Title: Rattus norvegicus Blvrb – Biliverdin reductase B

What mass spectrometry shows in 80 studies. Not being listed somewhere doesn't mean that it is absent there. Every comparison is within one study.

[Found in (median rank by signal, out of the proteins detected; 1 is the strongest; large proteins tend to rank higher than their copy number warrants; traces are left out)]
NR8383 cells | rank 140 of 6000 (1 study)
lung | rank 220 of 7600 (2 studies, 200 to 250)
cerebrospinal fluid | rank 110 of 990 (1 study)
PC12 cells | rank 230 of 3700 (2 studies, 180 to 290)
right atrium | rank 290 of 5700 (1 study)
cultured neuronal cells | rank 350 of 6300 (1 study)
left atrium | rank 340 of 5600 (1 study)
liver | rank 280 of 3500 (8 studies, middle half 170 to 360)
right ventricle | rank 390 of 5300 (1 study)
left ventricle | rank 390 of 5400 (1 study)
RCS cells | rank 350 of 3400 (1 study)
primary hepatocytes | rank 290 of 2200 (1 study)
blood | rank 280 of 1400 (1 study)
heart left ventricle | rank 430 of 3000 (4 studies, 380 to 790)
submandibular gland | rank 580 of 4700 (1 study)
testis | rank 640 of 4400 (2 studies, 550 to 740)
trigeminal ganglion | rank 690 of 4800 (1 study)
heart | rank 460 of 2100 (8 studies, middle half 420 to 660)
bronchoalveolar lavage fluid | rank 220 of 470 (1 study)
skeletal muscle | rank 620 of 3400 (1 study)
frontal cortex | rank 830 of 5800 (2 studies, 380 to 1300)
INS-1E cells | rank 870 of 6300 (2 studies, 790 to 940)
medial amygdala | rank 770 of 4500 (1 study)
hippocampus | rank 790 of 4600 (8 studies, middle half 670 to 880)
kidney | rank 850 of 5100 (3 studies, 620 to 850)
ovary | rank 600 of 2400 (1 study)
cortical neurons | rank 840 of 4700 (1 study)
neocortex | rank 710 of 3300 (1 study)
oligodendrocyte precursor cells | rank 740 of 3400 (1 study)
glomerulus | rank 1000 of 6200 (1 study)
INS-1 cells | rank 930 of 5000 (1 study)
cardiomyocytes | rank 880 of 4000 (3 studies, 470 to 1300)
nucleus accumbens | rank 1100 of 5900 (2 studies, 530 to 1600)
neurointermediate lobe of pituitary | rank 1200 of 7400 (2 studies, 900 to 1500)
brain | rank 870 of 3600 (4 studies, 600 to 1400)
medial prefrontal cortex | rank 970 of 4500 (1 study)
spinal dorsal horn | rank 600 of 1700 (1 study)
astrocytes | rank 880 of 3700 (1 study)
colon | rank 630 of 1800 (1 study)
thymus | rank 950 of 3800 (1 study)
urine | rank 670 of 1900 (1 study)
kidney tubules | rank 1200 of 5900 (1 study)
bone marrow mesenchymal stromal cells | rank 1500 of 7300 (1 study)
cardiac fibroblasts | rank 920 of 2800 (1 study)
atrial cardiomyocytes | rank 1300 of 4400 (1 study)
cardiomyocyte-neuron co-culture | rank 1000 of 2500 (1 study)
primitive heart tube | rank 1800 of 7100 (1 study)
spinal cord | rank 1700 of 6700 (2 studies, 760 to 2700)
cerebellar white matter | rank 1600 of 4900 (1 study)
cerebellum molecular layer | rank 1800 of 5100 (1 study)
heart primordium | rank 2300 of 7200 (1 study)
R28 cells | rank 2800 of 4200 (1 study)
Sertoli cells | rank 2900 of 4400 (1 study)

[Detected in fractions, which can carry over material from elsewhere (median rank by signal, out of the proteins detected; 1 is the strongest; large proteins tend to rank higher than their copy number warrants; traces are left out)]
INS-1E cells, cytoplasm | rank 400 of 6800 (1 study)
spleen, extracellular matrix extract | rank 120 of 480 (1 study)
primary hepatocytes, culture medium | rank 160 of 720 (1 study)
cultured neuronal cells, culture medium | rank 460 of 2900 (1 study)
juxtamedullary renal cortex, depleted of abundant proteins | rank 340 of 1500 (1 study)
outer renal cortex, depleted of abundant proteins | rank 340 of 1500 (1 study)
liver, microsomes | rank 670 of 5400 (1 study)
frontal cortex, synaptosomes | rank 1500 of 6700 (1 study)

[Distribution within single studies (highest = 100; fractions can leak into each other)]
lung 100, kidney 43, testis 36, skeletal muscle 31
liver 100, testis 39, brain 33, kidney 33
fractions of INS-1E cells: cytoplasm 100, whole 32, nucleus 1, membranes 1

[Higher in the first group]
3 days of differentiation vs undifferentiated myoblasts — membrane-enriched fraction of rat L6 myoblast cell line differentiated into myotubes — 1.7x (n=3)
7-day myotubes vs undifferentiated myoblasts — membrane-enriched fraction of rat L6 myoblast cell line differentiated into myotubes — 2.6x (n=3)
pork protein diet vs casein diet — liver of male Sprague-Dawley rats — 1.4x (n=10)

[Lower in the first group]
Tbx18 transduction vs GFP transduction — neonatal rat ventricular myocytes in culture — 1.3x (n=5)

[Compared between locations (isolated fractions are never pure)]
brain vs liver — Rattus norvegicus — 2.8x lower (n=3)
cytoplasm vs total lysate — Rattus norvegicus INS-1E cells — 2.5x higher (n=3)
membrane fraction vs total lysate — Rattus norvegicus INS-1E cells — 61x lower (n=3)
nucleus vs total lysate — Rattus norvegicus INS-1E cells — 28x lower (n=3)
kidney vs liver — Rattus norvegicus — 3x lower (n=3)
lung vs kidney — Rattus norvegicus — 2.2x higher (n=4)
testis vs liver — Rattus norvegicus — 2.6x lower (n=3)